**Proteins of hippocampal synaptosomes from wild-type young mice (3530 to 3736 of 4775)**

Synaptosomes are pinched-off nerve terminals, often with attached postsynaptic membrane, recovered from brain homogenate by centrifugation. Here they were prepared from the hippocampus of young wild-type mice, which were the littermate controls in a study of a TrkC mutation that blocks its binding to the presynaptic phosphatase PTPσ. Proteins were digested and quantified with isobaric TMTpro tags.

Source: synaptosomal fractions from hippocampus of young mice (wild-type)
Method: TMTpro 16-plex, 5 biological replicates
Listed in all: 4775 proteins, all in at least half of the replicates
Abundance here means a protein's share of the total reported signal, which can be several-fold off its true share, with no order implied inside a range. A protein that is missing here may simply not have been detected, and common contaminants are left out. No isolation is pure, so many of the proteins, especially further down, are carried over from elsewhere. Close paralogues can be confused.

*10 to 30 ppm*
Abhd17a, Alpha/beta hydrolase domain-containing protein 17A; usual location: cell membrane and endosome membrane
Abhd17b, Alpha/beta hydrolase domain-containing protein 17B; usual location: cell membrane and recycling endosome membrane
Abl1, Tyrosine-protein kinase ABL1; usual location: cytoplasm and cytoskeleton
Acbd6, Acyl-CoA-binding domain-containing protein 6; usual location: cytoplasm and nucleus
Ace, Angiotensin-converting enzyme; usual location: cell membrane and cytoplasm
Acp6, Lysophosphatidic acid phosphatase type 6; usual location: mitochondrion
Acy1, Aminoacylase-1; usual location: cytoplasm
Adgra1, Adhesion G protein-coupled receptor A1; usual location: membrane
Ago2, Protein argonaute-2; usual location: cytoplasm and p-body
Agtpbp1, Cytosolic carboxypeptidase 1; usual location: cytoplasm and cytosol
Alad, Delta-aminolevulinic acid dehydratase; usual location: cytoplasm and cytosol
Ankh, Mineralization regulator ANKH; usual location: cell membrane
Ap4e1, AP-4 complex subunit epsilon-1; usual location: Golgi
Aqp1, Aquaporin-1; usual location: cell membrane
Arhgef1, Rho guanine nucleotide exchange factor 1; usual location: cytoplasm and membrane
As3mt, Arsenite methyltransferase; usual location: cytoplasm and cytosol
Atg2a, Autophagy-related protein 2 homolog A; usual location: preautophagosomal structure membrane and lipid droplet
Atp6v1g2, V-type proton ATPase subunit G 2; usual location: melanosome and cytoplasmic vesicle
Atpaf2, ATP synthase mitochondrial F1 complex assembly factor 2; usual location: mitochondrion
Bax, Apoptosis regulator BAX; usual location: mitochondrion and cytoplasm
C1qb, Complement C1q subcomponent subunit B; usual location: secreted and cell surface
Ccs, Copper chaperone for superoxide dismutase; usual location: cytoplasm
Cdc23, Cell division cycle protein 23 homolog
Cdc42ep4, Cdc42 effector protein 4; usual location: endomembrane system and cytoplasm
Cdk5rap3, CDK5 regulatory subunit-associated protein 3; usual location: endoplasmic reticulum and cytoplasm
Cemip2, Cell surface hyaluronidase; usual location: cell membrane
Chkb, Choline/ethanolamine kinase
Chmp6, Charged multivesicular body protein 6; usual location: endomembrane system and endosome membrane
Chrm1, Muscarinic acetylcholine receptor M1; usual location: cell membrane and postsynaptic cell membrane
Ciapin1, Anamorsin; usual location: cytoplasm and nucleus
Clcn2, Chloride channel protein 2; usual location: cell membrane and myelin membrane
Clgn, Calmegin; usual location: endoplasmic reticulum
Cnst, Consortin; usual location: cell membrane and Golgi
Commd7, COMM domain-containing protein 7; usual location: cytoplasmic vesicle
Commd9, COMM domain-containing protein 9; usual location: nucleus and cytoplasmic vesicle
Coq4, Ubiquinone biosynthesis protein COQ4 homolog, mitochondrial; usual location: mitochondrion
Coq6, Ubiquinone biosynthesis monooxygenase COQ6, mitochondrial; usual location: mitochondrion and Golgi
Cpeb3, Cytoplasmic polyadenylation element-binding protein 3; usual location: cytoplasm and nucleus
Crhbp, Corticotropin-releasing factor-binding protein; usual location: secreted
Crtc1, CREB-regulated transcription coactivator 1; usual location: cytoplasm and nucleus
Csad, Cysteine sulfinic acid decarboxylase
Csk, Tyrosine-protein kinase CSK; usual location: cytoplasm and cell membrane
Ctu1, Cytoplasmic tRNA 2-thiolation protein 1; usual location: cytoplasm
Cystm1, Cysteine-rich and transmembrane domain-containing protein 1; usual location: membrane
Dapk1, Death-associated protein kinase 1
Depdc5, GATOR1 complex protein DEPDC5; usual location: lysosome and cytoplasm
Doc2b/Rph3a, Double C2-like domain-containing protein beta; usual location: cytoplasm and cytoplasmic granule
Dtx3, Probable E3 ubiquitin-protein ligase DTX3; usual location: cytoplasm
Eif2ak2/Gria3, Interferon-induced, double-stranded RNA-activated protein kinase; usual location: cytoplasm and nucleus
Eif2b2, Translation initiation factor eIF2B subunit beta; usual location: cytoplasm and cytosol
Eif2b4, Translation initiation factor eIF2B subunit delta; usual location: cytoplasm and cytosol
Eif3e, Eukaryotic translation initiation factor 3 subunit E; usual location: cytoplasm and nucleus
Eif4enif1, Eukaryotic translation initiation factor 4E transporter; usual location: cytoplasm and nucleus
Eif6, Eukaryotic translation initiation factor 6; usual location: cytoplasm and nucleus
Enc1, Ectoderm-neural cortex protein 1; usual location: nucleus and cytoplasm
Entpd2, Ectonucleoside triphosphate diphosphohydrolase 2; usual location: cell membrane
Entpd6, Ectonucleoside triphosphate diphosphohydrolase 6; usual location: Golgi and secreted
Epb41l4b, Band 4.1-like protein 4B; usual location: cytoplasm and cell junction
Ephb1/Ephb3, Ephrin type-B receptor 1; usual location: cell membrane and early endosome membrane
Ephx2, Bifunctional epoxide hydrolase 2; usual location: cytoplasm and peroxisome
Exd2, Exonuclease 3'-5' domain-containing protein 2; usual location: mitochondrion and nucleus
Fads6, Fatty acid desaturase 6; usual location: membrane
Fam210b, Protein FAM210B, mitochondrial; usual location: mitochondrion
Fbxl4, F-box/LRR-repeat protein 4; usual location: cytoplasm and nucleus
Fcho2, F-BAR domain only protein 2; usual location: membrane and clathrin-coated pit
Fer, Tyrosine-protein kinase Fer; usual location: cytoplasm and cytoskeleton
Fhip1b, FHF complex subunit HOOK-interacting protein 1B
Fmnl3/Rabep1/Dctn2, Formin-like protein 3; usual location: cytoplasm and cell membrane
Fn3k, Fructosamine-3-kinase
Foxred1, FAD-dependent oxidoreductase domain-containing protein 1; usual location: mitochondrion
Galnt16, Polypeptide N-acetylgalactosaminyltransferase 16; usual location: Golgi
Gatb, Glutamyl-tRNA(Gln) amidotransferase subunit B, mitochondrial; usual location: mitochondrion
Gclm, Glutamate--cysteine ligase regulatory subunit
Gid8, Glucose-induced degradation protein 8 homolog; usual location: cytoplasm and nucleus
Gjb6, Gap junction beta-6 protein; usual location: cell membrane and cell junction
Glmn, Glomulin
Glrx5, Glutaredoxin-related protein 5, mitochondrial; usual location: mitochondrion
Grid2, Glutamate receptor ionotropic, delta-2; usual location: postsynaptic cell membrane
Grsf1, G-rich sequence factor 1; usual location: mitochondrion
Gtpbp3, 5-taurinomethyluridine-[tRNA] synthase subunit GTPB3, mitochondrial; usual location: mitochondrion
Guf1, Translation factor Guf1, mitochondrial; usual location: mitochondrion
Hid1, Protein HID1; usual location: cytoplasm and Golgi
Hspbp1, Hsp70-binding protein 1
Igsf9b, Protein turtle homolog B; usual location: cell membrane and postsynaptic cell membrane
Ikbkb, Inhibitor of nuclear factor kappa-B kinase subunit beta; usual location: cytoplasm and nucleus
Il1rapl1, Interleukin-1 receptor accessory protein-like 1; usual location: cell membrane and cytoplasm
Ilf2, Interleukin enhancer-binding factor 2; usual location: nucleus and nucleolus
Inpp5b, Type II inositol 1,4,5-trisphosphate 5-phosphatase; usual location: cytoplasm and cytosol
Insrr, Insulin receptor-related protein; usual location: membrane
Josd2, Josephin-2; usual location: cytoplasm and cytosol
Kcnb1, Potassium voltage-gated channel subfamily B member 1; usual location: cell membrane and perikaryon
Kctd4, BTB/POZ domain-containing protein KCTD4
Kifc2, Kinesin-like protein KIFC2; usual location: cytoplasm and cytoskeleton
Klc3/Klc4/Klc1, Kinesin light chain 3; usual location: cytoplasm and cytoskeleton
Kpna6, Importin subunit alpha-7; usual location: cytoplasm
Lbr, Delta(14)-sterol reductase LBR; usual location: nucleus and cytoplasm
Lifr, Leukemia inhibitory factor receptor; usual location: cell membrane and secreted
Lpcat1, Lysophosphatidylcholine acyltransferase 1; usual location: endoplasmic reticulum and Golgi
Lrfn3, Leucine-rich repeat and fibronectin type-III domain-containing protein 3; usual location: cell membrane and cell projection
Luc7l3, Luc7-like protein 3; usual location: nucleus
Lzic, Protein LZIC
Lztr1, Leucine-zipper-like transcriptional regulator 1; usual location: endomembrane system and recycling endosome
Map3k4, Mitogen-activated protein kinase kinase kinase 4; usual location: cytoplasm and perinuclear region
Mcee, Methylmalonyl-CoA epimerase, mitochondrial; usual location: mitochondrion
Metap2, Methionine aminopeptidase 2; usual location: cytoplasm
Mical1, [F-actin]-monooxygenase MICAL1; usual location: cytoplasm and cytoskeleton
Mms19, MMS19 nucleotide excision repair protein homolog; usual location: nucleus and cytoplasm
Mrpl27, Large ribosomal subunit protein bL27m; usual location: mitochondrion
mt-Nd2, NADH-ubiquinone oxidoreductase chain 2; usual location: mitochondrion
Mtap, S-methyl-5'-thioadenosine phosphorylase; usual location: cytoplasm and nucleus
Mtmr7, Phosphatidylinositol-3-phosphate phosphatase MTMR7; usual location: cytoplasm and endomembrane system
Myl12b, Myosin regulatory light chain 12B
Naa35, N-alpha-acetyltransferase 35, NatC auxiliary subunit; usual location: cytoplasm
Nans, N-acetylneuraminate-9-phosphate synthase; usual location: cytoplasm
Nars2, Asparaginyl-tRNA synthetase; usual location: mitochondrion
Nat14, Probable N-acetyltransferase 14; usual location: membrane
Nat8l, N-acetylaspartate synthetase; usual location: cytoplasm and microsome membrane
Ndufa1, NADH dehydrogenase [ubiquinone] 1 alpha subcomplex subunit 1; usual location: mitochondrion
Ndufaf6, NADH dehydrogenase (ubiquinone) complex I, assembly factor 6; usual location: mitochondrion
Ndufb4, NADH dehydrogenase [ubiquinone] 1 beta subcomplex subunit 4; usual location: mitochondrion
Nherf2, Na(+)/H(+) exchange regulatory cofactor NHE-RF2; usual location: endomembrane system and nucleus
Nme7, Nucleoside diphosphate kinase homolog 7; usual location: cytoplasm and cytoskeleton
Nmnat2, Nicotinamide/nicotinic acid mononucleotide adenylyltransferase 2; usual location: Golgi and cytoplasmic vesicle membrane
Nos1ap, Carboxyl-terminal PDZ ligand of neuronal nitric oxide synthase protein; usual location: cell projection and filopodium
Npc1, NPC intracellular cholesterol transporter 1; usual location: late endosome membrane and lysosome
Nrn1, Neuritin; usual location: cell membrane and synapse
Nub1, NEDD8 ultimate buster 1; usual location: nucleus
Nudt17, m7GpppN-mRNA hydrolase NUDT17
Ogfod1, Prolyl 3-hydroxylase OGFOD1; usual location: cytoplasm and nucleus
Osbpl3, Oxysterol-binding protein-related protein 3; usual location: endoplasmic reticulum and cytoplasm
Pald1, Paladin; usual location: cytoplasm and cytosol
Pank2, Pantothenate kinase 2, mitochondrial; usual location: cytoplasm and cytosol
Pdcd10, Programmed cell death protein 10; usual location: cytoplasm and Golgi
Pde9a, High affinity cGMP-specific 3',5'-cyclic phosphodiesterase 9A; usual location: cell projection and ruffle membrane
Pex6, Peroxisomal ATPase PEX6; usual location: cytoplasm and cytosol
Pheta2/Cnksr2, Sesquipedalian-2; usual location: early endosome and recycling endosome
Plcd1, 1-phosphatidylinositol 4,5-bisphosphate phosphodiesterase delta-1
Prph/Vim, Peripherin; usual location: cytoplasm and cytoskeleton
Prrc2b, Protein PRRC2B
Ptdss2, Phosphatidylserine synthase 2; usual location: endoplasmic reticulum and membrane
Ptpn2, Tyrosine-protein phosphatase non-receptor type 2; usual location: endoplasmic reticulum and nucleus
Ptprc, Receptor-type tyrosine-protein phosphatase C; usual location: cell membrane and membrane raft
Puf60, Poly(U)-binding-splicing factor PUF60; usual location: nucleus
Q3UE31, Uncharacterized protein KIAA0930 homolog
Q8WUR0, Protein C19orf12 homolog; usual location: mitochondrion and endoplasmic reticulum
Q9CYI0, Protein Njmu-R1
Rab2b, Ras-related protein Rab-2B; usual location: cell membrane and endoplasmic reticulum
Rasgrp2, RAS guanyl-releasing protein 2; usual location: cytoplasm and cytosol
Rcc2, Protein RCC2; usual location: nucleus and nucleolus
Rexo2, Oligoribonuclease, mitochondrial; usual location: mitochondrion and cytoplasm
Rint1, RAD50-interacting protein 1; usual location: cytoplasm and endoplasmic reticulum
Ripor1, Rho family-interacting cell polarization regulator 1; usual location: cytoplasm and Golgi
Rnf5, E3 ubiquitin-protein ligase RNF5; usual location: cell membrane and mitochondrion
Rpa1, Replication protein A 70 kDa DNA-binding subunit; usual location: nucleus and pml body
Rpl32, Large ribosomal subunit protein eL32; usual location: cytoplasm
Scyl1, N-terminal kinase-like protein; usual location: cytoplasm and cytoskeleton
Sec24a, Protein transport protein Sec24A; usual location: cytoplasmic vesicle and copii-coated vesicle membrane
Serac1, Protein SERAC1; usual location: mitochondrion and endoplasmic reticulum
Serinc5, Serine incorporator 5; usual location: cell membrane
Sgpl1, Sphingosine-1-phosphate lyase 1; usual location: endoplasmic reticulum
Sh2d3c/Mapk8ip3, SH2 domain-containing protein 3C; usual location: cytoplasm and cell membrane
Sh3pxd2b, SH3 and PX domain-containing protein 2B; usual location: cytoplasm and cell projection
Shtn1, Shootin-1; usual location: perikaryon and cell projection
Skic8, Superkiller complex protein 8; usual location: nucleus and cytoplasm
Slc25a26, Mitochondrial S-adenosylmethionine carrier protein; usual location: mitochondrion
Slc5a7, High affinity choline transporter 1; usual location: presynaptic cell membrane and cell projection
Slc7a14, Solute carrier family 7 member 14; usual location: lysosome
Smad1/Smad5/Smad2, Mothers against decapentaplegic homolog 1; usual location: cytoplasm and nucleus
Smpdl3a, Cyclic GMP-AMP phosphodiesterase SMPDL3A; usual location: secreted
Specc1l, Cytospin-A; usual location: cytoplasm and cytoskeleton
Sphk2, Sphingosine kinase 2; usual location: lysosome and cytoplasm
Spire1, Protein spire homolog 1; usual location: cytoplasm and cytoskeleton
Spred1, Sprouty-related, EVH1 domain-containing protein 1; usual location: cell membrane and membrane
Srebf2, Sterol regulatory element-binding protein 2; usual location: endoplasmic reticulum and Golgi
Stk11ip, Serine/threonine-protein kinase 11-interacting protein; usual location: cytoplasm
Stmn2, Stathmin-2; usual location: cytoplasm and perinuclear region
Stmn4, Stathmin-4; usual location: Golgi and cell projection
Tamalin, General receptor for phosphoinositides 1-associated scaffold protein; usual location: cytoplasm and perinuclear region
Tbl1xr1, F-box-like/WD repeat-containing protein TBL1XR1; usual location: nucleus
Tmem192, Transmembrane protein 192; usual location: lysosome and late endosome
Tmem214, Transmembrane protein 214; usual location: endoplasmic reticulum
Tmem87a, Transmembrane protein 87A; usual location: cell membrane and Golgi
Tmub1, Transmembrane and ubiquitin-like domain-containing protein 1; usual location: membrane and postsynaptic cell membrane
Tnfaip8l3, Tumor necrosis factor alpha-induced protein 8-like protein 3; usual location: cytoplasm and cell membrane
Tnpo3, Transportin-3; usual location: nucleus and cytoplasm
Tnrc6b, Trinucleotide repeat-containing gene 6B protein; usual location: cytoplasm and p-body
Tor1aip1, Torsin-1A-interacting protein 1; usual location: nucleus
Tph2, Tryptophan 5-hydroxylase 2
Tra2b, Transformer-2 protein homolog beta; usual location: nucleus
Trpm1, Transient receptor potential cation channel subfamily M member 1; usual location: cell membrane and endoplasmic reticulum
Tubgcp3, Gamma-tubulin complex component 3; usual location: cytoplasm and cytoskeleton
Ubap1, Ubiquitin-associated protein 1; usual location: cytoplasm and cytosol
Ube2l3, Ubiquitin-conjugating enzyme E2 L3; usual location: nucleus and cytoplasm
Ubl3, Ubiquitin-like protein 3; usual location: cell membrane
Uckl1, Uridine-cytidine kinase-like 1; usual location: cytoplasm and nucleus
Ulk3, Serine/threonine-protein kinase ULK3; usual location: cytoplasm
Unc79, Protein unc-79 homolog; usual location: cell membrane
Usp10, Ubiquitin carboxyl-terminal hydrolase 10; usual location: cytoplasm and nucleus
Usp12, Ubiquitin carboxyl-terminal hydrolase 12; usual location: nucleus and cytoplasm
Vmp1, Vacuole membrane protein 1; usual location: endoplasmic reticulum and cell membrane
Vps36, Vacuolar protein-sorting-associated protein 36; usual location: cytoplasm and endosome
Washc4, WASH complex subunit 4; usual location: early endosome
Wbp11, WW domain-binding protein 11; usual location: nucleus and cytoplasm
Wdr77, Methylosome protein WDR77; usual location: nucleus and cytoplasm
Wdr91, WD repeat-containing protein 91; usual location: early endosome membrane and late endosome membrane
Xkr6, XK-related protein 6; usual location: cell membrane
Yme1l1, ATP-dependent zinc metalloprotease YME1L1; usual location: mitochondrion